PSMB5, Proteasome subunit beta type-5 in Bos taurus [Q32KL2]

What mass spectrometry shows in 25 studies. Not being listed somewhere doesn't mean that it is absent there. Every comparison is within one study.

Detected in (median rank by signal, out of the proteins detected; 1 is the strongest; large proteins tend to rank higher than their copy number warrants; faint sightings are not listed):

• submandibular gland  #290 of 3100 (1 study)
• granulosa cells  #480 of 4100 (1 study)
• kidney  #590 of 5200 (1 study)
• liver  #240 of 720 (1 study)
• soft palate epithelial cells (Bos taurus with Foot-and-mouth disease virus)  #470 of 2400 (1 study)
• anterior pituitary  #610 of 3800 (1 study)
• rumen epithelium  #640 of 3000 (1 study)
• sperm  #530 of 1700 (3 studies, 370 to 600)
• myoblasts  #990 of 4800 (1 study)
• skeletal muscle  #360 of 590 (2 studies, 160 to 560)
• longissimus thoracis muscle  #380 of 600 (1 study)
• cumulus cells  #740 of 2100 (1 study)
• vitreous humor  #700 of 1200 (1 study)
• MDBK cells  #1300 of 3100 (1 study)
• cerebral cortex  #840 of 1200 (1 study)
• MDBK cells (Bos taurus with Caprine alphaherpesvirus 1)  #1400 of 3100 (1 study)
• blastocyst  #1300 of 2300 (1 study)
• arcuate nucleus  #1800 of 4300 (1 study)
• testis  #2800 of 4400 (1 study)

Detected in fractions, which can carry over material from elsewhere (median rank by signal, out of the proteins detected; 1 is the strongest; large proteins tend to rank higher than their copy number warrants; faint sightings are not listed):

• lens cortex, insoluble fraction  #110 of 1200 (1 study)
• fetal bovine serum, small extracellular vesicles  #140 of 800 (1 study)
• seminal plasma, extracellular vesicles  #440 of 1800 (1 study)

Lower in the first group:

• estrous cycle day 8-12 vs day 5-7, in corpus luteum of German Fleckvieh dairy cows: 1.5x (n=8)
• heat inactivation after EV depletion vs no heat inactivation, in small extracellular vesicles isolated by ultracentrifugation from foetal bovine serum: 4.2x (n=3)

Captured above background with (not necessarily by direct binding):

• anti-PA200 pull-down vs OX8 control antibody pull-down, in immunoprecipitates from bovine testis: 41x (n=4)
• MCP21 (anti-alpha2) pull-down vs OX8 control antibody pull-down, in immunoprecipitates from bovine testis: 280x (n=4)
• anti-alpha4s pull-down vs OX8 control antibody pull-down, in immunoprecipitates from bovine testis: 140x (n=4)

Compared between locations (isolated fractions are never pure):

• outer cortex region 1 vs outer cortex region 2, in insoluble fraction of lens cortex fiber cells from bovine lenses: 1.9x lower (n=4)
• outer cortex region 2 vs inner cortex, in insoluble fraction of lens cortex fiber cells from bovine lenses: 1.8x lower (n=4)
• outer cortex region 2 vs inner cortex, in soluble fraction of lens cortex fiber cells from bovine lenses: 1.6x lower (n=4)